**SHexCer 18:1;O2/23:0**

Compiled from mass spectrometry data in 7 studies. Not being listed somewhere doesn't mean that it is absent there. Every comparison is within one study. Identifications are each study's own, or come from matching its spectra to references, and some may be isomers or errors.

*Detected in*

• basal ganglia (Mus musculus)  2 studies
• cerebellum (Mus musculus)  2 studies
• medulla (Mus musculus)  2 studies
• midbrain (Mus musculus)  2 studies
• pons (Mus musculus)  2 studies
• thalamus (Mus musculus)  2 studies
• cerebrum (Mus musculus)  2 studies
• superior frontal white matter (Homo sapiens)  1 study
• superior parietal grey matter (Homo sapiens)  1 study
• superior parietal white matter (Homo sapiens)  1 study
• hippocampus (Homo sapiens)  1 study
• cerebral cortex (Mus musculus)  1 study
• hippocampus (Mus musculus)  1 study
• hypothalamus (Mus musculus)  1 study
• olfactory bulb (Mus musculus)  1 study
• spinal cord (Mus musculus)  1 study
• brain (Mus musculus)  1 study

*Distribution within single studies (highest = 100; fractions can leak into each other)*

• Mus musculus: medulla 100, pons 89, thalamus 74, midbrain 63, down to olfactory bulb 24

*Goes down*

• sulfatide deficiency vs control, in cerebrum of adult CST fl/fl mice: 1.9-fold (n=6)
• sulfatide deficiency vs control, both Trem2 knockout, in cerebrum of adult CST fl/fl mice: 2.3-fold (n=4)

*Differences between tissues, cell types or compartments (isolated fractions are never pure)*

• olfactory bulb vs cerebral cortex, in brain regions of 92-week-old wild-type C57BL/6N mice: 1.7-fold lower (n=15)